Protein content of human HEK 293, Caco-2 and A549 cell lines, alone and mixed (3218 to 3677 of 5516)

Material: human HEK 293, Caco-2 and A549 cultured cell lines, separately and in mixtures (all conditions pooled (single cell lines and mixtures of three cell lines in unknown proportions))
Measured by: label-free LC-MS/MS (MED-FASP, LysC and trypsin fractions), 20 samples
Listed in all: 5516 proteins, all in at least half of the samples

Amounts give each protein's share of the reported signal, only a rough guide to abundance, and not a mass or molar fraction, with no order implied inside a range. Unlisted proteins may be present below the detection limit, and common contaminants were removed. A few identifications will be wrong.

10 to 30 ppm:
AAK1, AP2-associated protein kinase 1 [Q2M2I8]
AARSD1, Alanyl-tRNA editing protein Aarsd1 [Q9BTE6]
ABRAXAS2, BRISC complex subunit Abraxas 2 [Q15018]
ABT1, Activator of basal transcription 1 [Q9ULW3]
ACAD8, Isobutyryl-CoA dehydrogenase, mitochondrial [Q9UKU7]
ACTR10, Actin-related protein 10 [Q9NZ32]
ACY1, Aminoacylase-1 [Q03154]
ADAM9, Disintegrin and metalloproteinase domain-containing protein 9 [Q13443]
ADNP, Activity-dependent neuroprotector homeobox protein [Q9H2P0]
ADPRS, ADP-ribosylhydrolase ARH3 [Q9NX46]
AGPAT1, 1-acyl-sn-glycerol-3-phosphate acyltransferase alpha [Q99943]
AGPAT3, 1-acyl-sn-glycerol-3-phosphate acyltransferase gamma [Q9NRZ7]
AKAP13, A-kinase anchor protein 13 [Q12802]
AKAP8, A-kinase anchor protein 8 [O43823]
ALDH3B1, Aldehyde dehydrogenase family 3 member B1 [P43353]
ALG2, Alpha-1,3/1,6-mannosyltransferase ALG2 [Q9H553]
AMACR, Alpha-methylacyl-CoA racemase [Q9UHK6]
ANAPC4, Anaphase-promoting complex subunit 4 [Q9UJX5]
ANKZF1, tRNA endonuclease ANKZF1 [Q9H8Y5]
AP1G2, AP-1 complex subunit gamma-like 2 [O75843]
AP1S1, AP-1 complex subunit sigma-1A [P61966]
AP1S3, AP-1 complex subunit sigma-3 [Q96PC3]
APOL2, Apolipoprotein L2 [Q9BQE5]
APOO, MICOS complex subunit MIC26 [Q9BUR5]
ARFGEF1, Brefeldin A-inhibited guanine nucleotide-exchange protein 1 [Q9Y6D6]
ARHGAP17, Rho GTPase-activating protein 17 [Q68EM7]
ARHGAP18, Rho GTPase-activating protein 18 [Q8N392]
ARHGEF16, Rho guanine nucleotide exchange factor 16 [Q5VV41]
ARHGEF7, Rho guanine nucleotide exchange factor 7 [Q14155]
ARID3A, AT-rich interactive domain-containing protein 3A [Q99856]
ARL2BP, ADP-ribosylation factor-like protein 2-binding protein [Q9Y2Y0]
ARMC1, Armadillo repeat-containing protein 1 [Q9NVT9]
ARMC10, Armadillo repeat-containing protein 10 [Q8N2F6]
ARRB2, Beta-arrestin-2 [P32121]
ARSA, Arylsulfatase A [P15289]
ASCC1, Activating signal cointegrator 1 complex subunit 1 [Q8N9N2]
ASCC2, Activating signal cointegrator 1 complex subunit 2 [Q9H1I8]
ASH2L, Set1/Ash2 histone methyltransferase complex subunit ASH2 [Q9UBL3]
ATAD3B, ATPase family AAA domain-containing protein 3B [Q5T9A4]
ATE1, Arginyl-tRNA--protein transferase 1 [O95260]
ATG16L1, Autophagy-related protein 16-1 [Q676U5]
ATG3, Ubiquitin-like-conjugating enzyme ATG3 [Q9NT62]
ATG9A, Autophagy-related protein 9A [Q7Z3C6]
ATM, Serine-protein kinase ATM [Q13315]
ATP6V1D, V-type proton ATPase subunit D [Q9Y5K8]
ATP9A, Probable phospholipid-transporting ATPase IIA [O75110]
ATPAF2, ATP synthase mitochondrial F1 complex assembly factor 2 [Q8N5M1]
ATRX, Transcriptional regulator ATRX [P46100]
B4GALT1, Beta-1,4-galactosyltransferase 1 [P15291]
BACC1, BPTF-associated chromatin complex component 1 [Q8IXM2]
BCKDK, Branched-chain alpha-ketoacid dehydrogenase kinase [O14874]
BICD2, Protein bicaudal D homolog 2 [Q8TD16]
BLM, RecQ-like DNA helicase BLM [P54132]
BLOC1S3, Biogenesis of lysosome-related organelles complex 1 subunit 3 [Q6QNY0]
BOD1L1, Biorientation of chromosomes in cell division protein 1-like 1 [Q8NFC6]
BST2, Bone marrow stromal antigen 2 [Q10589]
BUD31, Protein BUD31 homolog [P41223]
C2CD5, C2 domain-containing protein 5 [Q86YS7]
C8orf33, UPF0488 protein C8orf33 [Q9H7E9]
C8orf82, UPF0598 protein C8orf82 [Q6P1X6]
CA2, Carbonic anhydrase 2 [P00918]
CAMK2G, Calcium/calmodulin-dependent protein kinase type II subunit gamma [Q13555]
CASP3, Caspase-3 [P42574]
CASP6, Caspase-6 [P55212]
CBFB, Core-binding factor subunit beta [Q13951]
CBL, E3 ubiquitin-protein ligase CBL [P22681]
CCDC124, Coiled-coil domain-containing protein 124 [Q96CT7]
CCDC137, Coiled-coil domain-containing protein 137 [Q6PK04]
CCDC43, Coiled-coil domain-containing protein 43 [Q96MW1]
CCDC51, Mitochondrial potassium channel [Q96ER9]
CCDC86, Coiled-coil domain-containing protein 86 [Q9H6F5]
CCNT1, Cyclin-T1 [O60563]
CDK5RAP1, Mitochondrial tRNA methylthiotransferase CDK5RAP1 [Q96SZ6]
CDK9, Cyclin-dependent kinase 9 [P50750]
CEMIP2, Cell surface hyaluronidase CEMIP2 [Q9UHN6]
CENPB, Major centromere autoantigen B [P07199]
CENPF, Centromere protein F [P49454]
CEP43, Centrosomal protein 43 [O95684]
CEPT1, Choline/ethanolaminephosphotransferase 1 [Q9Y6K0]
CFDP1, Craniofacial development protein 1 [Q9UEE9]
CHAC2, Glutathione-specific gamma-glutamylcyclotransferase 2 [Q8WUX2]
CHD8, Chromodomain-helicase-DNA-binding protein 8 [Q9HCK8]
CHEK2, Serine/threonine-protein kinase Chk2 [O96017]
CHMP3, Charged multivesicular body protein 3 [Q9Y3E7]
CHMP7, Charged multivesicular body protein 7 [Q8WUX9]
CHST14, Carbohydrate sulfotransferase 14 [Q8NCH0]
CIP2A, Protein CIP2A [Q8TCG1]
CLASP2, CLIP-associating protein 2 [O75122]
CLCC1, Chloride channel CLIC-like protein 1 [Q96S66]
CMBL, Carboxymethylenebutenolidase homolog [Q96DG6]
CMC1, COX assembly mitochondrial protein homolog [Q7Z7K0]
CNOT10, CCR4-NOT transcription complex subunit 10 [Q9H9A5]
CNOT2, CCR4-NOT transcription complex subunit 2 [Q9NZN8]
CNOT7, CCR4-NOT transcription complex subunit 7 [Q9UIV1]
CNPY3, Protein canopy homolog 3 [Q9BT09]
CNTN1, Contactin-1 [Q12860]
COA6, Cytochrome c oxidase assembly factor 6 homolog [Q5JTJ3]
COG4, Conserved oligomeric Golgi complex subunit 4 [Q9H9E3]
COG5, Conserved oligomeric Golgi complex subunit 5 [Q9UP83]
COMMD4, COMM domain-containing protein 4 [Q9H0A8]
COMMD5, COMM domain-containing protein 5 [Q9GZQ3]
CRABP1, Cellular retinoic acid-binding protein 1 [P29762]
CSRP2, Cysteine and glycine-rich protein 2 [Q16527]
CTDP1, RNA polymerase II subunit A C-terminal domain phosphatase [Q9Y5B0]
CTSL, Procathepsin L [P07711]
CUL7, Cullin-7 [Q14999]
CUTA, Protein CutA [O60888]
CWF19L1, CWF19-like protein 1 [Q69YN2]
CYBC1, Cytochrome b-245 chaperone 1 [Q9BQA9]
CZIB, CXXC motif containing zinc binding protein [Q9NWV4]
DAG1, Dystroglycan 1 [Q14118]
DCAF1, DDB1- and CUL4-associated factor 1 [Q9Y4B6]
DCDC2, Doublecortin domain-containing protein 2 [Q9UHG0]
DCTD, Deoxycytidylate deaminase [P32321]
DCUN1D5, DCN1-like protein 5 [Q9BTE7]
DDAH2, Putative hydrolase DDAH2 [O95865]
DDHD2, Triacylglycerol hydrolase DDHD2 [O94830]
DDX55, ATP-dependent RNA helicase DDX55 [Q8NHQ9]
DENND10/DENND10P1, DENN domain-containing protein 10 [Q8TCE6]
DERL2, Derlin-2 [Q9GZP9]
DERPC, Decreased expression in renal and prostate cancer protein [P0CG12]
DHPS, Deoxyhypusine synthase [P49366]
DHRS3, Short-chain dehydrogenase/reductase 3 [O75911]
DHX38, Pre-mRNA-splicing factor ATP-dependent RNA helicase PRP16 [Q92620]
DNAJC5, DnaJ homolog subfamily C member 5 [Q9H3Z4]
DPF2, Zinc finger protein ubi-d4 [Q92785]
DPH5, Diphthine methyl ester synthase [Q9H2P9]
DPP7, Dipeptidyl peptidase 2 [Q9UHL4]
DPYSL5, Dihydropyrimidinase-related protein 5 [Q9BPU6]
DTD1, D-aminoacyl-tRNA deacylase 1 [Q8TEA8]
DYNLT1, Dynein light chain Tctex-type 1 [P63172]
EDC3, Enhancer of mRNA-decapping protein 3 [Q96F86]
EED, Polycomb protein EED [O75530]
EGLN1, Egl nine homolog 1 [Q9GZT9]
EHBP1, EH domain-binding protein 1 [Q8NDI1]
EI24, Etoposide-induced protein 2.4 homolog [O14681]
EIF2D, Eukaryotic translation initiation factor 2D [P41214]
EIF4G3, Eukaryotic translation initiation factor 4 gamma 3 [O43432]
ELMOD2, ELMO domain-containing protein 2 [Q8IZ81]
EMC4, ER membrane protein complex subunit 4 [Q5J8M3]
EMC6, ER membrane protein complex subunit 6 [Q9BV81]
EP300, Histone acetyltransferase p300 [Q09472]
EPHA4, Ephrin type-A receptor 4 [P54764]
EPHX2, Bifunctional epoxide hydrolase 2 [P34913]
EPS8, Epidermal growth factor receptor kinase substrate 8 [Q12929]
ERAL1, GTPase Era, mitochondrial [O75616]
ERBIN, Erbin [Q96RT1]
ERCC6L, DNA excision repair protein ERCC-6-like [Q2NKX8]
ERGIC2, Endoplasmic reticulum-Golgi intermediate compartment protein 2 [Q96RQ1]
ESF1, ESF1 homolog [Q9H501]
ESRP1, Epithelial splicing regulatory protein 1 [Q6NXG1]
EXOC6, Exocyst complex component 6 [Q8TAG9]
EXOC6B, Exocyst complex component 6B [Q9Y2D4]
EXOC8, Exocyst complex component 8 [Q8IYI6]
EXOSC5, Exosome complex component RRP46 [Q9NQT4]
EXOSC7, Exosome complex component RRP42 [Q15024]
EXOSC8, Exosome complex component RRP43 [Q96B26]
FAHD1, Oxaloacetate tautomerase FAHD1, mitochondrial [Q6P587]
FAM91A1, Protein FAM91A1 [Q658Y4]
FAM98C, Protein FAM98C [Q17RN3]
FARS2, Phenylalanine--tRNA ligase, mitochondrial [O95363]
FBXL12, F-box/LRR-repeat protein 12 [Q9NXK8]
FBXO3, F-box only protein 3 [Q9UK99]
FKBP11, Peptidyl-prolyl cis-trans isomerase FKBP11 [Q9NYL4]
FRYL, Protein furry homolog-like [O94915]
FTH1, Ferritin heavy chain [P02794]
GABARAPL2, Gamma-aminobutyric acid receptor-associated protein-like 2 [P60520]
GABPA, GA-binding protein alpha chain [Q06546]
GADD45GIP1, Large ribosomal subunit protein mL64 [Q8TAE8]
GALK2, N-acetylgalactosamine kinase [Q01415]
GAMT, Guanidinoacetate N-methyltransferase [Q14353]
GATA6, Transcription factor GATA-6 [Q92908]
GCA, Grancalcin [P28676]
GCFC2, Intron Large complex component GCFC2 [P16383]
GEMIN2, Gem-associated protein 2 [O14893]
GFUS, GDP-L-fucose synthase [Q13630]
GHDC, GH3 domain-containing protein [Q8N2G8]
GINS1, DNA replication complex GINS protein PSF1 [Q14691]
GINS3, DNA replication complex GINS protein PSF3 [Q9BRX5]
GINS4, DNA replication complex GINS protein SLD5 [Q9BRT9]
GLYR1, Cytokine-like nuclear factor N-PAC [Q49A26]
GMDS, GDP-mannose 4,6 dehydratase [O60547]
GNE, Bifunctional UDP-N-acetylglucosamine 2-epimerase/N-acetylmannosamine kinase [Q9Y223]
GNG10/DNAJC25, Guanine nucleotide-binding protein G(I)/G(S)/G(O) subunit gamma-10 [P50151]
GPT2, Alanine aminotransferase 2 [Q8TD30]
GRAMD1A, Protein Aster-A [Q96CP6]
GSTA2, Glutathione S-transferase A2 [P09210]
GSTZ1, Maleylacetoacetate isomerase [O43708]
GTF2F1, General transcription factor IIF subunit 1 [P35269]
GTPBP10, GTP-binding protein 10 [A4D1E9]
HDHD2, Haloacid dehalogenase-like hydrolase domain-containing protein 2 [Q9H0R4]
HEBP1, Heme-binding protein 1 [Q9NRV9]
HERC1, Probable E3 ubiquitin-protein ligase HERC1 [Q15751]
HIKESHI, Protein Hikeshi [Q53FT3]
HMMR, Hyaluronan mediated motility receptor [O75330]
HS1BP3, HCLS1-binding protein 3 [Q53T59]
HSPA12A, Heat shock 70 kDa protein 12A [O43301]
IAH1, Isoamyl acetate-hydrolyzing esterase 1 homolog [Q2TAA2]
IFIT5, Interferon-induced protein with tetratricopeptide repeats 5 [Q13325]
IFITM3, Interferon-induced transmembrane protein 3 [Q01628]
IGF1R, Insulin-like growth factor 1 receptor [P08069]
IL6ST, Interleukin-6 receptor subunit beta [P40189]
INTS2, Integrator complex subunit 2 [Q9H0H0]
INTS5, Integrator complex subunit 5 [Q6P9B9]
ISCU, Iron-sulfur cluster assembly enzyme ISCU [Q9H1K1]
ITGA5, Integrin alpha-5 [P08648]
JMJD6, Bifunctional arginine demethylase and lysyl-hydroxylase JMJD6 [Q6NYC1]
KAT7, Histone acetyltransferase KAT7 [O95251]
KCMF1, E3 ubiquitin-protein ligase KCMF1 [Q9P0J7]
KDM5C, Lysine-specific demethylase 5C [P41229]
KIAA1217, Sickle tail protein homolog [Q5T5P2]
KIDINS220, Kinase D-interacting substrate of 220 kDa [Q9ULH0]
KIF1A, Kinesin-like protein KIF1A [Q12756]
KIF1C, Kinesin-like protein KIF1C [O43896]
KIF20A, Kinesin-like protein KIF20A [O95235]
KIF22, Kinesin-like protein KIF22 [Q14807]
KIN, DNA/RNA-binding protein KIN17 [O60870]
LRSAM1, E3 ubiquitin-protein ligase LRSAM1 [Q6UWE0]
LRWD1, Leucine-rich repeat and WD repeat-containing protein 1 [Q9UFC0]
LSM14B, Protein LSM14 homolog B [Q9BX40]
LSM3, U6 snRNA-associated Sm-like protein LSm3 [P62310]
LSM5, U6 snRNA-associated Sm-like protein LSm5 [Q9Y4Y9]
LSM8, U6 snRNA-associated Sm-like protein LSm8 [O95777]
LXN, Latexin [Q9BS40]
LYN, Tyrosine-protein kinase Lyn [P07948]
MAK16, Protein MAK16 homolog [Q9BXY0]
MALT1, Mucosa-associated lymphoid tissue lymphoma translocation protein 1 [Q9UDY8]
MARK2, Serine/threonine-protein kinase MARK2 [Q7KZI7]
MBNL1, Muscleblind-like protein 1 [Q9NR56]
MCCC1, Methylcrotonoyl-CoA carboxylase subunit alpha, mitochondrial [Q96RQ3]
MED1, Mediator of RNA polymerase II transcription subunit 1 [Q15648]
MED14, Mediator of RNA polymerase II transcription subunit 14 [O60244]
MEPCE, 7SK snRNA methylphosphate capping enzyme [Q7L2J0]
METTL16, RNA N(6)-adenosine-methyltransferase METTL16 [Q86W50]
MFN2, Mitofusin-2 [O95140]
MICU2, Calcium uptake protein 2, mitochondrial [Q8IYU8]
MIOS, GATOR2 complex protein MIOS [Q9NXC5]
MMGT1, ER membrane protein complex subunit 5 [Q8N4V1]
MON1B, Vacuolar fusion protein MON1 homolog B [Q7L1V2]
MPDU1, Mannose-P-dolichol utilization defect 1 protein [O75352]
MPZL1, Myelin protein zero-like protein 1 [O95297]
MRPL15, Large ribosomal subunit protein uL15m [Q9P015]
MRPL16, Large ribosomal subunit protein uL16m [Q9NX20]
MRPL20, Large ribosomal subunit protein bL20m [Q9BYC9]
MRPL21, Large ribosomal subunit protein bL21m [Q7Z2W9]
MRPL24, Large ribosomal subunit protein uL24m [Q96A35]
MRPL28, Large ribosomal subunit protein bL28m [Q13084]
MRPS17, Small ribosomal subunit protein uS17m [Q9Y2R5]
MRPS18A, Large ribosomal subunit protein mL66 [Q9NVS2]
MRPS18B, Small ribosomal subunit protein mS40 [Q9Y676]
MRPS25, Small ribosomal subunit protein mS25 [P82663]
MSH3, DNA mismatch repair protein Msh3 [P20585]
MSI2, RNA-binding protein Musashi homolog 2 [Q96DH6]
MSMO1, Methylsterol monooxygenase 1 [Q15800]
MSTO1, Protein misato homolog 1 [Q9BUK6]
MTARC1, Mitochondrial amidoxime-reducing component 1 [Q5VT66]
MYO5C, Unconventional myosin-Vc [Q9NQX4]
NAA20, N-alpha-acetyltransferase 20 [P61599]
NAALAD2, N-acetylated-alpha-linked acidic dipeptidase 2 [Q9Y3Q0]
NBEAL2, Neurobeachin-like protein 2 [Q6ZNJ1]
NBN, Nibrin [O60934]
NCAPG2, Condensin-2 complex subunit G2 [Q86XI2]
NCBP2, Nuclear cap-binding protein subunit 2 [P52298]
NCBP2AS2, Protein NCBP2AS2 [Q69YL0]
NCOA5, Nuclear receptor coactivator 5 [Q9HCD5]
NDC1, Nucleoporin NDC1 [Q9BTX1]
NDC80, Kinetochore protein NDC80 homolog [O14777]
NDUFA11, NADH dehydrogenase [ubiquinone] 1 alpha subcomplex subunit 11 [Q86Y39]
NDUFAF4, NADH dehydrogenase [ubiquinone] 1 alpha subcomplex assembly factor 4 [Q9P032]
NDUFB3, NADH dehydrogenase [ubiquinone] 1 beta subcomplex subunit 3 [O43676]
NDUFB6, NADH dehydrogenase [ubiquinone] 1 beta subcomplex subunit 6 [O95139]
NDUFB7, NADH dehydrogenase [ubiquinone] 1 beta subcomplex subunit 7 [P17568]
NDUFS5, NADH dehydrogenase [ubiquinone] iron-sulfur protein 5 [O43920]
NDUFV2, NADH dehydrogenase [ubiquinone] flavoprotein 2, mitochondrial [P19404]
NDUFV3, NADH dehydrogenase [ubiquinone] flavoprotein 3, mitochondrial [P56181]
NECAP2, Adaptin ear-binding coat-associated protein 2 [Q9NVZ3]
NEK9, Serine/threonine-protein kinase Nek9 [Q8TD19]
NF1, Neurofibromin [P21359]
NFKB2, Nuclear factor NF-kappa-B p100 subunit [Q00653]
NOA1, Nitric oxide-associated protein 1 [Q8NC60]
NOP10, H/ACA ribonucleoprotein complex subunit 3 [Q9NPE3]
NRBP1, Nuclear receptor-binding protein [Q9UHY1]
NT5C3A, Cytosolic 5'-nucleotidase 3A [Q9H0P0]
NUB1, NEDD8 ultimate buster 1 [Q9Y5A7]
OAS1, 2'-5'-oligoadenylate synthase 1 [P00973]
OCIAD1, OCIA domain-containing protein 1 [Q9NX40]
OTULIN, Ubiquitin thioesterase otulin [Q96BN8]
PALD1, Paladin [Q9ULE6]
PARD6B, Partitioning defective 6 homolog beta [Q9BYG5]
PATL1, Protein PAT1 homolog 1 [Q86TB9]
PCIF1, mRNA (2'-O-methyladenosine-N(6)-)-methyltransferase [Q9H4Z3]
PDE12, 2',5'-phosphodiesterase 12 [Q6L8Q7]
PDK3, [Pyruvate dehydrogenase (acetyl-transferring)] kinase isozyme 3, mitochondrial [Q15120]
PDSS2, All trans-polyprenyl-diphosphate synthase PDSS2 [Q86YH6]
PDZD8, PDZ domain-containing protein 8 [Q8NEN9]
PEX16, Peroxisomal membrane protein PEX16 [Q9Y5Y5]
PHF3, PHD finger protein 3 [Q92576]
PIK3R4, Phosphoinositide 3-kinase regulatory subunit 4 [Q99570]
PIP4K2C, Phosphatidylinositol 5-phosphate 4-kinase type-2 gamma [Q8TBX8]
PKP4, Plakophilin-4 [Q99569]
PLCG2, 1-phosphatidylinositol 4,5-bisphosphate phosphodiesterase gamma-2 [P16885]
POF1B, Protein POF1B [Q8WVV4]
POLR2H, DNA-directed RNA polymerases I, II, and III subunit RPABC3 [P52434]
POLR3A, DNA-directed RNA polymerase III subunit RPC1 [O14802]
POLR3C, DNA-directed RNA polymerase III subunit RPC3 [Q9BUI4]
PPIC, Peptidyl-prolyl cis-trans isomerase C [P45877]
PPP1R21, Protein phosphatase 1 regulatory subunit 21 [Q6ZMI0]
PPP3R1/DNAAF10, Calcineurin subunit B type 1 [P63098]
PQBP1, Polyglutamine-binding protein 1 [O60828]
PREPL, Prolyl endopeptidase-like [Q4J6C6]
PRKCD, Protein kinase C delta type [Q05655]
PROM1, Prominin-1 [O43490]
PRORP, Mitochondrial ribonuclease P catalytic subunit [O15091]
PTGES, Prostaglandin E synthase [O14684]
PXMP4, Peroxisomal membrane protein 4 [Q9Y6I8]
PXN, Paxillin [P49023]
QKI, KH domain-containing RNA-binding protein QKI [Q96PU8]
QTRT1, Queuine tRNA-ribosyltransferase catalytic subunit 1 [Q9BXR0]
RAB22A, Ras-related protein Rab-22A [Q9UL26]
RAB5B, Ras-related protein Rab-5B [P61020]
RABAC1, Prenylated Rab acceptor protein 1 [Q9UI14]
RBBP9, Serine hydrolase RBBP9 [O75884]
RBM12B, RNA-binding protein 12B [Q8IXT5]
RBM15, RNA-binding protein 15 [Q96T37]
RBM26, RNA-binding protein 26 [Q5T8P6]
RBM34, RNA-binding protein 34 [P42696]
RBMS1, RNA-binding motif, single-stranded-interacting protein 1 [P29558]
RGS10, Regulator of G-protein signaling 10 [O43665]
RNF170, E3 ubiquitin-protein ligase RNF170 [Q96K19]
RNF31, E3 ubiquitin-protein ligase RNF31 [Q96EP0]
RPIA, Ribose-5-phosphate isomerase [P49247]
RPP40, Ribonuclease P protein subunit p40 [O75818]
RPS6KA1, Ribosomal protein S6 kinase alpha-1 [Q15418]
RPUSD3, Mitochondrial mRNA pseudouridine synthase RPUSD3 [Q6P087]
RRP15, RRP15-like protein [Q9Y3B9]
RTL8C, Retrotransposon Gag-like protein 8C [A6ZKI3]
RTN2, Reticulon-2 [O75298]
SAMD4B, Protein Smaug homolog 2 [Q5PRF9]
SAP30BP, SAP30-binding protein [Q9UHR5]
SBF1, Myotubularin-related protein 5 [O95248]
SCAF4, SR-related and CTD-associated factor 4 [O95104]
SCO2, Protein SCO2 homolog, mitochondrial [O43819]
SDAD1, Protein SDA1 homolog [Q9NVU7]
SDC4, Syndecan-4 [P31431]
SDHD, Succinate dehydrogenase [ubiquinone] cytochrome b small subunit, mitochondrial [O14521]
SEC22A, Vesicle-trafficking protein SEC22a [Q96IW7]
SENP3, Sentrin-specific protease 3 [Q9H4L4]
SEPTIN8, Septin-8 [Q92599]
SERF2, Small EDRK-rich factor 2 [P84101]
SERP2/SERP1, Stress-associated endoplasmic reticulum protein 2 [Q8N6R1]
SERPINB9, Serpin B9 [P50453]
SFT2D3, Vesicle transport protein SFT2C [Q587I9]
SH3BGRL, Adapter SH3BGRL [O75368]
SIL1, Nucleotide exchange factor SIL1 [Q9H173]
SLC25A10, Mitochondrial dicarboxylate carrier [Q9UBX3]
SLC25A20, Mitochondrial carnitine/acylcarnitine carrier protein [O43772]
SLC7A6, Y+L amino acid transporter 2 [Q92536]
SLC7A7, Y+L amino acid transporter 1 [Q9UM01]
SLFN11, Schlafen family member 11 [Q7Z7L1]
SMAP1, Stromal membrane-associated protein 1 [Q8IYB5]
SMARCAD1, SWI/SNF-related matrix-associated actin-dependent regulator of chromatin subfamily A containing DEAD/H box 1 [Q9H4L7]
SMC5, Structural maintenance of chromosomes protein 5 [Q8IY18]
SMC6, Structural maintenance of chromosomes protein 6 [Q96SB8]
SMG5, Nonsense-mediated mRNA decay factor SMG5 [Q9UPR3]
SMN1, Survival motor neuron protein [Q16637]
SMNDC1, Survival of motor neuron-related-splicing factor 30 [O75940]
SNX17, Sorting nexin-17 [Q15036]
SNX4, Sorting nexin-4 [O95219]
SP1, Transcription factor Sp1 [P08047]
SPAG7, Sperm-associated antigen 7 [O75391]
SPART, Spartin [Q8N0X7]
SPATA20, Spermatogenesis-associated protein 20 [Q8TB22]
SPATS2, Spermatogenesis-associated serine-rich protein 2 [Q86XZ4]
SPCS1, Signal peptidase complex subunit 1 [Q9Y6A9]
SPECC1, Cytospin-B [Q5M775]
SPECC1L, Cytospin-A [Q69YQ0]
SPG21, Maspardin [Q9NZD8]
SPINT1, Kunitz-type protease inhibitor 1 [O43278]
SPINT2, Kunitz-type protease inhibitor 2 [O43291]
SPRYD7, SPRY domain-containing protein 7 [Q5W111]
SRBD1, S1 RNA-binding domain-containing protein 1 [Q8N5C6]
SRP19, Signal recognition particle 19 kDa protein [P09132]
STRA6, Receptor for retinol uptake STRA6 [Q9BX79]
STRN, Striatin [O43815]
STRN3, Striatin-3 [Q13033]
STX12, Syntaxin-12 [Q86Y82]
STXBP3, Syntaxin-binding protein 3 [O00186]
SUGP2, SURP and G-patch domain-containing protein 2 [Q8IX01]
SULT1A4/SULT1A3, Sulfotransferase 1A4 [P0DMN0]
SVIL, Supervillin [O95425]
SYNJ2BP-COX16, Cytochrome c oxidase assembly protein COX16 homolog, mitochondrial [A0A087WYV9]
SYNM, Synemin [O15061]
TAB1, TGF-beta-activated kinase 1 and MAP3K7-binding protein 1 [Q15750]
TAOK1, Serine/threonine-protein kinase TAO1 [Q7L7X3]
TARBP1, tRNA (guanosine(18)-2'-O)-methyltransferase TARBP1 [Q13395]
TAX1BP3, Tax1-binding protein 3 [O14907]
TBK1, Serine/threonine-protein kinase TBK1 [Q9UHD2]
TCF25, Ribosome quality control complex subunit TCF25 [Q9BQ70]
TDRKH, Tudor and KH domain-containing protein [Q9Y2W6]
TFB1M, Dimethyladenosine transferase 1, mitochondrial [Q8WVM0]
TIMM17A, Mitochondrial import inner membrane translocase subunit Tim17-A [Q99595]
TIMM9, Mitochondrial import inner membrane translocase subunit Tim9 [Q9Y5J7]
TLCD3A, TLC domain-containing protein 3A [Q8TBR7]
TLE3, Transducin-like enhancer protein 3 [Q04726]
TMA16, Translation machinery-associated protein 16 [Q96EY4]
TMEM177, Transmembrane protein 177 [Q53S58]
TMEM87A, Transmembrane protein 87A [Q8NBN3]
TMT1A, Thiol S-methyltransferase TMT1A [Q9H8H3]
TMT1B, Thiol S-methyltransferase TMT1B [Q6UX53]
TOLLIP, Toll-interacting protein [Q9H0E2]
TOR3A, Torsin-3A [Q9H497]
TP53RK, EKC/KEOPS complex subunit TP53RK [Q96S44]
TPBG, Trophoblast glycoprotein [Q13641]
TRAM2, Translocating chain-associated membrane protein 2 [Q15035]
TRAPPC12, Trafficking protein particle complex subunit 12 [Q8WVT3]
TRIM47, E3 ubiquitin-protein ligase TRIM47 [Q96LD4]
TRIP11, Thyroid receptor-interacting protein 11 [Q15643]
TRIP6, Thyroid receptor-interacting protein 6 [Q15654]
TSC2, Tuberin [P49815]
TTC19, Tetratricopeptide repeat protein 19, mitochondrial [Q6DKK2]
TTI1, TELO2-interacting protein 1 homolog [O43156]
TTI2, TELO2-interacting protein 2 [Q6NXR4]
TTYH3, Protein tweety homolog 3 [Q9C0H2]
TXNRD2, thioredoxin-disulfide reductase (NADPH) [D3YTF8]
UBAP2, Ubiquitin-associated protein 2 [Q5T6F2]
UBE2D1, Ubiquitin-conjugating enzyme E2 D1 [P51668]
UBE2G1, Ubiquitin-conjugating enzyme E2 G1 [P62253]
UBE2R2, Ubiquitin-conjugating enzyme E2 R2 [Q712K3]
UBE2V2, Ubiquitin-conjugating enzyme E2 variant 2 [Q15819]
UBFD1, Ubiquitin domain-containing protein UBFD1 [O14562]
UBL4A, Ubiquitin-like protein 4A [P11441]
UBR7, Putative E3 ubiquitin-protein ligase UBR7 [Q8N806]
UQCC1, Ubiquinol-cytochrome c reductase complex assembly factor 1 [Q9NVA1]
UQCC2, Ubiquinol-cytochrome c reductase complex assembly factor 2 [Q9BRT2]
USP19, Ubiquitin carboxyl-terminal hydrolase 19 [O94966]
VKORC1, Vitamin K epoxide reductase complex subunit 1 [Q9BQB6]
VMA21, Vacuolar ATPase assembly integral membrane protein VMA21 [Q3ZAQ7]
VPS26C, Vacuolar protein sorting-associated protein 26C [O14972]
VPS50, Syndetin [Q96JG6]
VPS53, Vacuolar protein sorting-associated protein 53 homolog [Q5VIR6]
WASF2, Actin-binding protein WASF2 [Q9Y6W5]
WASHC3, WASH complex subunit 3 [Q9Y3C0]
WDR26, WD repeat-containing protein 26 [Q9H7D7]
WDR44, WD repeat-containing protein 44 [Q5JSH3]
WDR48, WD repeat-containing protein 48 [Q8TAF3]
WDR70, WD repeat-containing protein 70 [Q9NW82]
WDR81, WD repeat-containing protein 81 [Q562E7]
WFS1, Wolframin [O76024]
XPC, DNA repair protein complementing XP-C cells [Q01831]
XRCC4, DNA repair protein XRCC4 [Q13426]
YDJC, Carbohydrate deacetylase [A8MPS7]
YIF1A, Protein YIF1A [O95070]
YTHDF1, YTH domain-containing family protein 1 [Q9BYJ9]
ZC3H11A, Zinc finger CCCH domain-containing protein 11A [O75152]
ZC3H14, Zinc finger CCCH domain-containing protein 14 [Q6PJT7]
ZC3HAV1L, Zinc finger CCCH-type antiviral protein 1-like [Q96H79]
ZCCHC8, Zinc finger CCHC domain-containing protein 8 [Q6NZY4]
ZMYND8, MYND-type zinc finger-containing chromatin reader ZMYND8 [Q9ULU4]
ZNF598, E3 ubiquitin-protein ligase ZNF598 [Q86UK7]
ZRANB2, Zinc finger Ran-binding domain-containing protein 2 [O95218]